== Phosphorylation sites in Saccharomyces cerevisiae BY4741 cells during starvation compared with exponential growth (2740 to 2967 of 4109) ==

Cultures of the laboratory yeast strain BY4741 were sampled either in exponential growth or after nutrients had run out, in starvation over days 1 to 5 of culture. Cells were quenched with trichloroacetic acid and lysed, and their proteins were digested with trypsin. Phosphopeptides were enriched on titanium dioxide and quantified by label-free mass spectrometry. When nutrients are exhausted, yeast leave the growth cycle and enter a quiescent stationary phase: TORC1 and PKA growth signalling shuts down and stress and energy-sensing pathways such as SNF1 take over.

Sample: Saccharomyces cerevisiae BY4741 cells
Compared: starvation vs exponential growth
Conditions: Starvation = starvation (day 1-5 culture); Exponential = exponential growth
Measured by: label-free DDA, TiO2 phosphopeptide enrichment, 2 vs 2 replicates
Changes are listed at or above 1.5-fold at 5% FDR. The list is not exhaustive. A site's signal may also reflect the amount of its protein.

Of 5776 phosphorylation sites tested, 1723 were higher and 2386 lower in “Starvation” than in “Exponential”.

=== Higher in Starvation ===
YMR196W T1013 Uncharacterized protein YMR196W [Q04336] | 3.2×, 2/2 agree
MDG1 S233 Signal transduction protein MDG1 [P53885] | 3.2×, 2/2 agree
HBT1 T731 Protein HBT1 [Q07653] | 3.2×, 2/2 agree
NTE1 S670 Lysophospholipase NTE1 [Q04958] | 3.2×, 2/2 agree
MPT5 S662 Suppressor protein MPT5 [P39016] | 3.1×, 2/2 agree
HHO1 S130 Histone H1 [P53551] | 3.1×, 2/2 agree
YRF1-1 S1429 Y' element ATP-dependent helicase protein 1 copy 1 [P0CX20] | 3.1×, 2/2 agree
MSB3 S33 GTPase-activating protein GYP3 [P48566] | 3.1×, 2/2 agree
VPS13 S1364 Intermembrane lipid transfer protein VPS13 [Q07878] | 3.1×, 2/2 agree
OLA1 S67 Obg-like ATPase 1 [P38219] | 3.1×, 2/2 agree
SDS24 S524 Protein SDS24 [P38314] | 3.1×, 2/2 agree
SFL1 S582 Flocculation suppression protein [P20134] | 3.1×, 2/2 agree
MTC1 T266 Maintenance of telomere capping protein 1 [P47018] | 3.1×, 2/2 agree
CMK2 T406 Calcium/calmodulin-dependent protein kinase II [P22517] | 3.1×, 2/2 agree
BAP2 S87 Leu/Val/Ile amino-acid permease [P38084] | 3.1×, 2/2 agree
YHR138C S41 Uncharacterized protein YHR138C [P38841] | 3.1×, 2/2 agree
RNR2 S24 Ribonucleoside-diphosphate reductase small chain 1 [P09938] | 3.1×, 2/2 agree
SBP1 S289 Single-stranded nucleic acid-binding protein [P10080] | 3.1×, 2/2 agree
EDE1 T245 EH domain-containing and endocytosis protein 1 [P34216] | 3.1×, 2/2 agree
ART5 S203 Arrestin-related trafficking adapter 5 [P53244] | 3.1×, 2/2 agree
NAN1 S413 NET1-associated nuclear protein 1 [Q02931] | 3.1×, 2/2 agree
EDC3 S257 Enhancer of mRNA-decapping protein 3 [P39998] | 3.1×, 2/2 agree
SFB2 S51 SED5-binding protein 2 [P53953] | 3.1×, 2/2 agree
DHH1 S14 ATP-dependent RNA helicase DHH1 [P39517] | 3.1×, 2/2 agree
YRB1 S23 Ran-specific GTPase-activating protein 1 [P41920] | 3.1×, 2/2 agree
BUD21 T137 U3 small nucleolar RNA-associated protein 16 [Q08492] | 3.1×, 2/2 agree
MBP1 S133 Transcription factor MBP1 [P39678] | 3.1×, 2/2 agree
NAP1 T20 Nucleosome assembly protein [P25293] | 3.1×, 2/2 agree
EIS1 S763 Eisosome protein 1 [Q05050] | 3.1×, 2/2 agree
ABF1 S467 ARS-binding factor 1 [P14164] | 3.1×, 2/2 agree
MRL1 S339 Mannose 6-phosphate receptor-like protein 1 [Q06815] | 3.1×, 2/2 agree
MRP8 S13 Uncharacterized protein MRP8 [P35719] | 3.1×, 2/2 agree
SLA1 T945 Actin cytoskeleton-regulatory complex protein SLA1 [P32790] | 3×, 2/2 agree
CPR1 S49 Peptidyl-prolyl cis-trans isomerase [P14832] | 3×, 2/2 agree
BCH1 S516 Protein BCH1 [Q05029] | 3×, 2/2 agree
NGR1 S459 Negative growth regulatory protein NGR1 [P32831] | 3×, 2/2 agree
NCL1 T665 Multisite-specific tRNA:(cytosine-C(5))-methyltransferase [P38205] | 3×, 2/2 agree
RGC1 S966 Regulator of the glycerol channel 1 [Q06108] | 3×, 2/2 agree
SLA1 T887 Actin cytoskeleton-regulatory complex protein SLA1 [P32790] | 3×, 2/2 agree
PTK2 S587 Serine/threonine-protein kinase PTK2/STK2 [P47116] | 3×, 2/2 agree
CRP1 S332 Cruciform DNA-recognizing protein 1 [P38845] | 3×, 2/2 agree
YBT1 S953 ATP-dependent bile acid permease [P32386] | 3×, 2/2 agree
FAA1 S699 Long-chain-fatty-acid--CoA ligase 1 [P30624] | 3×, 2/2 agree
RAP1 T486 DNA-binding protein RAP1 [P11938] | 3×, 2/2 agree
YCL012C S133 UPF0357 protein YCL012C [Q8J0M4] | 3×, 2/2 agree
NRG2 S96 Probable transcriptional regulator NRG2 [P38082] | 3×, 2/2 agree
CYC8 S943 General transcriptional corepressor CYC8 [P14922] | 3×, 2/2 agree
TDA11 S440 Topoisomerase I damage affected protein 11 [P38854] | 3×, 2/2 agree
EAP1 S263 Protein EAP1 [P36041] | 3×, 2/2 agree
NUR1 S441 Nuclear rim protein 1 [Q12066] | 3×, 2/2 agree
ZRG8 S407 Zinc-regulated protein 8 [P40021] | 3×, 2/2 agree
SRC1 S301 Inner nuclear membrane protein SRC1 [Q03707] | 3×, 2/2 agree
LEO1 S358 RNA polymerase-associated protein LEO1 [P38439] | 3×, 2/2 agree
RPS1B S245 Small ribosomal subunit protein eS1B [P23248] | 3×, 2/2 agree
EAP1 S387 Protein EAP1 [P36041] | 3×, 2/2 agree
BBC1 S565 Myosin tail region-interacting protein MTI1 [P47068] | 3×, 2/2 agree
TY1B-PR3 S1004 Transposon Ty1-PR3 Gag-Pol polyprotein [P0C2J1] | 3×, 2/2 agree
MTC1 S273 Maintenance of telomere capping protein 1 [P47018] | 2.9×, 2/2 agree
SYP1 T388 Suppressor of yeast profilin deletion [P25623] | 2.9×, 2/2 agree
PAP1 S452 Poly(A) polymerase [P29468] | 2.9×, 2/2 agree
IVY1 S410 Protein IVY1 [Q04934] | 2.9×, 2/2 agree
VTC2 T620 Vacuolar transporter chaperone complex subunit 2 [P43585] | 2.9×, 2/2 agree
AVL9 S504 Late secretory pathway protein AVL9 [Q12500] | 2.9×, 2/2 agree
PAN1 S1003 Actin cytoskeleton-regulatory complex protein PAN1 [P32521] | 2.9×, 2/2 agree
ULP1 S197 Ubiquitin-like-specific protease 1 [Q02724] | 2.9×, 2/2 agree
ACF4 T239 Assembly-complementing factor 4 [P47129] | 2.9×, 2/2 agree
RRP14 S13 Ribosomal RNA-processing protein 14 [P36080] | 2.9×, 2/2 agree
SOD1 S39 Superoxide dismutase [Cu-Zn] [P00445] | 2.9×, 2/2 agree
RPH1 S590 DNA damage-responsive transcriptional repressor RPH1 [P39956] | 2.9×, 2/2 agree
DEP1 S120 Transcriptional regulatory protein DEP1 [P31385] | 2.9×, 2/2 agree
TPK3 T242 cAMP-dependent protein kinase type 3 [P05986] | 2.9×, 2/2 agree
PFK2 S42 ATP-dependent 6-phosphofructokinase subunit beta [P16862] | 2.9×, 2/2 agree
YML018C S93 Uncharacterized vacuolar membrane protein YML018C [Q03730] | 2.9×, 2/2 agree
CAM1 S400 Elongation factor 1-gamma 1 [P29547] | 2.9×, 2/2 agree
YJL049W S410 Uncharacterized protein YJL049W [P47048] | 2.9×, 2/2 agree
MDS3 S1184 Negative regulator of sporulation MDS3 [P53094] | 2.9×, 2/2 agree
GRX2 S69 Glutaredoxin-2 [P17695] | 2.9×, 2/2 agree
SRO9 S422 RNA-binding protein SRO9 [P25567] | 2.9×, 2/2 agree
STB3 S9 Protein STB3 [Q12427] | 2.9×, 2/2 agree
RCK2 S516 Serine/threonine-protein kinase RCK2 [P38623] | 2.9×, 2/2 agree
ABF1 S198 ARS-binding factor 1 [P14164] | 2.9×, 2/2 agree
CYC8 S939 General transcriptional corepressor CYC8 [P14922] | 2.9×, 2/2 agree
ABP1 T181 Actin-binding protein [P15891] | 2.9×, 2/2 agree
STE50 T244 and/or S248 Protein STE50 [P25344] | 2.9×, 2/2 agree
VAC7 S646 Vacuolar segregation protein 7 [P53950] | 2.9×, 2/2 agree
LDB17 S466 Protein LDB17 [Q12342] | 2.9×, 2/2 agree
OSH2 T419 Oxysterol-binding protein homolog 2 [Q12451] | 2.9×, 2/2 agree
GAL11 T820 Mediator of RNA polymerase II transcription subunit 15 [P19659] | 2.9×, 2/2 agree
YDR239C S395 Uncharacterized protein YDR239C [Q03780] | 2.9×, 2/2 agree
SEG1 S91 Eisosome protein SEG1 [Q04279] | 2.9×, 2/2 agree
PTK2 T700 Serine/threonine-protein kinase PTK2/STK2 [P47116] | 2.8×, 2/2 agree
GAL11 S789 Mediator of RNA polymerase II transcription subunit 15 [P19659] | 2.8×, 2/2 agree
TPK3 T23 cAMP-dependent protein kinase type 3 [P05986] | 2.8×, 2/2 agree
SEG1 S537 Eisosome protein SEG1 [Q04279] | 2.8×, 2/2 agree
YDR338C S101 Uncharacterized transporter YDR338C [Q05497] | 2.8×, 2/2 agree
SEH1 S257 Nucleoporin SEH1 [P53011] | 2.8×, 2/2 agree
VMA2 S503 V-type proton ATPase subunit B [P16140] | 2.8×, 2/2 agree
YCF1 S878 Metal resistance protein YCF1 [P39109] | 2.8×, 2/2 agree
RPL24A S95 Large ribosomal subunit protein eL24A [P04449] | 2.8×, 2/2 agree
YMR124W S766 Uncharacterized protein YMR124W [P39523] | 2.8×, 2/2 agree
PTK2 S65 Serine/threonine-protein kinase PTK2/STK2 [P47116] | 2.8×, 2/2 agree
ENT2 S434 Epsin-2 [Q05785] | 2.8×, 2/2 agree
AKL1 S1050 Serine/threonine-protein kinase AKL1 [P38080] | 2.8×, 2/2 agree
ZEO1 S25 Protein ZEO1 [Q08245] | 2.8×, 2/2 agree
PPZ2 S224 Serine/threonine-protein phosphatase PP-Z2 [P33329] | 2.8×, 2/2 agree
BUG1 S170 Binder of USO1 and GRH1 protein 1 [Q12191] | 2.8×, 2/2 agree
AVL9 S524 Late secretory pathway protein AVL9 [Q12500] | 2.8×, 2/2 agree
SSA1 S508 Heat shock protein SSA1 [P10591] | 2.8×, 2/2 agree
SSB1 T423 Ribosome-associated molecular chaperone SSB1 [P11484] | 2.8×, 2/2 agree
NBP2 S196 NAP1-binding protein 2 [Q12163] | 2.8×, 2/2 agree
PCL8 S145 PHO85 cyclin-8 [Q08966] | 2.8×, 2/2 agree
YCK1 S527 Casein kinase I homolog 1 [P23291] | 2.8×, 2/2 agree
HRB1 S343 Serine/arginine (SR)-type shuttling mRNA binding protein HRB1 [P38922] | 2.8×, 2/2 agree
MSL5 S376 and/or S378 Branchpoint-bridging protein [Q12186] | 2.8×, 2/2 agree

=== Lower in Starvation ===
LAM6 S78 Membrane-anchored lipid-binding protein LAM6 [Q08001] | 3.2×, 2/2 agree
FLC3 S635 Putative flavin carrier protein 3 [P53121] | 3.2×, 2/2 agree
PWP2 S912 Periodic tryptophan protein 2 [P25635] | 3.2×, 2/2 agree
SSZ1 S477 Ribosome-associated complex subunit SSZ1 [P38788] | 3.2×, 2/2 agree
BIR1 S552 Chromosomal passenger complex protein BIR1 [P47134] | 3.2×, 2/2 agree
BIR1 S263 Chromosomal passenger complex protein BIR1 [P47134] | 3.2×, 2/2 agree
SNQ2 S836 Protein SNQ2 [P32568] | 3.2×, 2/2 agree
ALY2 S1022 and/or S1023 Arrestin-related trafficking adapter 3 [P47029] | 3.2×, 2/2 agree
SPC110 T414 Spindle pole body component 110 [P32380] | 3.2×, 2/2 agree
CTI6 S175 Histone deacetylase complex subunit CTI6 [Q08923] | 3.2×, 2/2 agree
BBC1 S158 Myosin tail region-interacting protein MTI1 [P47068] | 3.2×, 2/2 agree
KCS1 S505 Inositol hexakisphosphate kinase 1 [Q12494] | 3.2×, 2/2 agree
CHD1 S989 Chromo domain-containing protein 1 [P32657] | 3.2×, 2/2 agree
BOI2 S373 BEM1-interacting protein 2 [P39969] | 3.2×, 2/2 agree
SDS22 S158 Protein phosphatase 1 regulatory subunit SDS22 [P36047] | 3.2×, 2/2 agree
PAL1 S114 Protein PAL1 [Q05518] | 3.1×, 2/2 agree
RGD3 S331 Rho-GTPase-activating protein RGD3 [P38870] | 3.1×, 2/2 agree
BRE5 S340 UBP3-associated protein BRE5 [P53741] | 3.1×, 2/2 agree
PDR5 S854 Pleiotropic ABC efflux transporter of multiple drugs [P33302] | 3.1×, 2/2 agree
PWP2 S913 Periodic tryptophan protein 2 [P25635] | 3.1×, 2/2 agree
CCR4 T33 CCR4-Not complex 3'-5'-exoribonuclease subunit Ccr4 [P31384] | 3.1×, 2/2 agree
TIF4631 S553 Eukaryotic initiation factor 4F subunit p150 [P39935] | 3.1×, 2/2 agree
BUD14 S401 Bud site selection protein 14 [P27637] | 3.1×, 2/2 agree
SMY2 T70 Protein SMY2 [P32909] | 3.1×, 2/2 agree
KSP1 S973 Serine/threonine-protein kinase KSP1 [P38691] | 3.1×, 2/2 agree
EDE1 S1008 EH domain-containing and endocytosis protein 1 [P34216] | 3.1×, 2/2 agree
VHS2 S87 Protein VHS2 [P40463] | 3.1×, 2/2 agree
MRC1 S607 Mediator of replication checkpoint protein 1 [P25588] | 3.1×, 2/2 agree
SLM2 S653 Phosphatidylinositol 4,5-bisphosphate-binding protein SLM2 [P53955] | 3.1×, 2/2 agree
SNG1 S4 Nitrosoguanidine resistance protein SNG1 [P46950] | 3.1×, 2/2 agree
TY1B-NL1 S47 Transposon Ty1-NL1 Gag-Pol polyprotein [Q12112] | 3.1×, 2/2 agree
YKT6 S182 Synaptobrevin homolog YKT6 [P36015] | 3.1×, 2/2 agree
SHE3 S343 SWI5-dependent HO expression protein 3 [P38272] | 3.1×, 2/2 agree
SEC7 S807 ADP-ribosylation factor guanine nucleotide-exchange factor SEC7 [P11075] | 3.1×, 2/2 agree
CST6 S557 ATF/CREB activator 2 [P40535] | 3.1×, 2/2 agree
PTC2 T376 Protein phosphatase 2C homolog 2 [P39966] | 3.1×, 2/2 agree
NEW1 T1191 [NU+] prion formation protein 1 [Q08972] | 3.1×, 2/2 agree
CRZ1 S385 Transcriptional regulator CRZ1 [P53968] | 3.1×, 2/2 agree
SEC31 S992 Protein transport protein SEC31 [P38968] | 3.1×, 2/2 agree
EFR3 S632 Protein EFR3 [Q03653] | 3.1×, 2/2 agree
RPL3 S355 Large ribosomal subunit protein uL3 [P14126] | 3.1×, 2/2 agree
CBF5 S398 H/ACA ribonucleoprotein complex subunit CBF5 [P33322] | 3.1×, 2/2 agree
YMR295C S23 Uncharacterized protein YMR295C [Q03559] | 3.1×, 2/2 agree
RPL19B T29 Large ribosomal subunit protein eL19 [P0CX83] | 3.1×, 2/2 agree
SPA2 S817 Protein SPA2 [P23201] | 3×, 2/2 agree
SNF1 S413 Carbon catabolite-derepressing protein kinase [P06782] | 3×, 2/2 agree
SYT1 S356 Arf guanine nucleotide exchange factor SYT1 [Q06836] | 3×, 2/2 agree
ENB1 S16 Siderophore iron transporter ENB1 [Q08299] | 3×, 2/2 agree
BUD3 S1228 Bud site selection protein 3 [P25558] | 3×, 2/2 agree
SYH1 S347 SMY2 homolog 2 [Q02875] | 3×, 2/2 agree
MPT5 S674 Suppressor protein MPT5 [P39016] | 3×, 2/2 agree
JJJ2 S105 J protein JJJ2 [P46997] | 3×, 2/2 agree
SCY1 S791 Protein kinase-like protein SCY1 [P53009] | 3×, 2/2 agree
YFR016C S752 Uncharacterized protein YFR016C [P43597] | 3×, 2/2 agree
ROM2 S291 RHO1 GDP-GTP exchange protein 2 [P51862] | 3×, 2/2 agree
BNI4 S133 Protein BNI4 [P53858] | 3×, 2/2 agree
MCM10 S18 Minichromosome maintenance protein 10 [P32354] | 3×, 2/2 agree
KSP1 S845 Serine/threonine-protein kinase KSP1 [P38691] | 3×, 2/2 agree
MAK11 S380 Protein MAK11 [P20484] | 3×, 2/2 agree
GYP1 S215 GTPase-activating protein GYP1 [Q08484] | 3×, 2/2 agree
VTC2 S196 Vacuolar transporter chaperone complex subunit 2 [P43585] | 3×, 2/2 agree
MUK1 S526 Protein MUK1 [Q02866] | 3×, 2/2 agree
ELF1 S124 Transcription elongation factor 1 [P36053] | 3×, 2/2 agree
SLM1 S153 Phosphatidylinositol 4,5-bisphosphate-binding protein SLM1 [P40485] | 3×, 2/2 agree
TSR3 S289 18S rRNA aminocarboxypropyltransferase [Q12094] | 3×, 2/2 agree
COY1 S450 and/or S453 Protein CASP [P34237] | 3×, 2/2 agree
BUD27 S580 Bud site selection protein 27 [P43573] | 3×, 2/2 agree
TAF4 S49 Transcription initiation factor TFIID subunit 4 [P50105] | 3×, 2/2 agree
SLM2 S604 Phosphatidylinositol 4,5-bisphosphate-binding protein SLM2 [P53955] | 3×, 2/2 agree
IST2 S793 Increased sodium tolerance protein 2 [P38250] | 3×, 2/2 agree
ESC1 S865 and/or S866 Silent chromatin protein ESC1 [Q03661] | 3×, 2/2 agree
CNM67 S17 Chaotic nuclear migration protein 67 [P53865] | 3×, 2/2 agree
SLX8 T66 E3 ubiquitin-protein ligase complex SLX5-SLX8 subunit SLX8 [P40072] | 3×, 2/2 agree
THI7 T575 Thiamine transporter [Q05998] | 3×, 2/2 agree
BUD14 S160 Bud site selection protein 14 [P27637] | 3×, 2/2 agree
STE5 T894 Protein STE5 [P32917] | 3×, 2/2 agree
MAM3 S439 Protein MAM3 [Q12296] | 3×, 2/2 agree
IRS4 S198 Increased rDNA silencing protein 4 [P36115] | 3×, 2/2 agree
HXT3 S23 Low-affinity glucose transporter HXT3 [P32466] | 3×, 2/2 agree
DGK1 S45 CTP-dependent diacylglycerol kinase 1 [Q12382] | 3×, 2/2 agree
RAD2 S360 DNA repair protein RAD2 [P07276] | 3×, 2/2 agree
RCO1 S13 Transcriptional regulatory protein RCO1 [Q04779] | 3×, 2/2 agree
ISW2 S831 ISWI chromatin-remodeling complex ATPase ISW2 [Q08773] | 3×, 2/2 agree
YMR124W S348 Uncharacterized protein YMR124W [P39523] | 3×, 2/2 agree
FYV8 S182 Protein FYV8 [P46949] | 3×, 2/2 agree
ALR1 S19 Magnesium transporter ALR1 [Q08269] | 3×, 2/2 agree
PSR1 S78 Phosphatase PSR1 [Q07800] | 3×, 2/2 agree
RSN1 S933 Uncharacterized protein RSN1 [Q03516] | 3×, 2/2 agree
SGM1 S535 and/or S538 Protein SGM1 [P47166] | 3×, 2/2 agree
RCN2 S152 Regulator of calcineurin 2 [Q12044] | 2.9×, 2/2 agree
SCH9 S163 Serine/threonine-protein kinase SCH9 [P11792] | 2.9×, 2/2 agree
SYF2 S61 Pre-mRNA-splicing factor SYF2 [P53277] | 2.9×, 2/2 agree
ECM21 S960 Protein ECM21 [P38167] | 2.9×, 2/2 agree
UBP1 S618 Ubiquitin carboxyl-terminal hydrolase 1 [P25037] | 2.9×, 2/2 agree
PUF2 S905 mRNA-binding protein PUF2 [Q12221] | 2.9×, 2/2 agree
LCB4 S158 Sphingoid long chain base kinase 4 [Q12246] | 2.9×, 2/2 agree
LTE1 S689 Guanine nucleotide exchange factor LTE1 [P07866] | 2.9×, 2/2 agree
RRP5 S188 rRNA biogenesis protein RRP5 [Q05022] | 2.9×, 2/2 agree
TCB3 S1404 Tricalbin-3 [Q03640] | 2.9×, 2/2 agree
VHS3 S225 Phosphopantothenoylcysteine decarboxylase subunit VHS3 [Q08438] | 2.9×, 2/2 agree
POG1 S168 Transcriptional activator POG1 [P40473] | 2.9×, 2/2 agree
SCH9 S160 Serine/threonine-protein kinase SCH9 [P11792] | 2.9×, 2/2 agree
CCC1 S83 Protein CCC1 [P47818] | 2.9×, 2/2 agree
MAK21 S129 Ribosome biogenesis protein MAK21 [Q12176] | 2.9×, 2/2 agree
SMY2 S84 Protein SMY2 [P32909] | 2.9×, 2/2 agree
RPS9B S152 Small ribosomal subunit protein uS4B [P05755] | 2.9×, 2/2 agree
WHI3 S225 Protein WHI3 [P34761] | 2.9×, 2/2 agree
PEX25 S304 Peroxisomal membrane protein PEX25 [Q02969] | 2.9×, 2/2 agree
PWP2 S232 Periodic tryptophan protein 2 [P25635] | 2.9×, 2/2 agree
DNF1 S81 Phospholipid-transporting ATPase DNF1 [P32660] | 2.9×, 2/2 agree
UBR1 S1938 E3 ubiquitin-protein ligase UBR1 [P19812] | 2.9×, 2/2 agree
SIR3 T454 Regulatory protein SIR3 [P06701] | 2.9×, 2/2 agree
YPL150W S533 Putative serine/threonine-protein kinase YPL150W [Q12152] | 2.9×, 2/2 agree
STB3 S345 and/or S350 Protein STB3 [Q12427] | 2.9×, 2/2 agree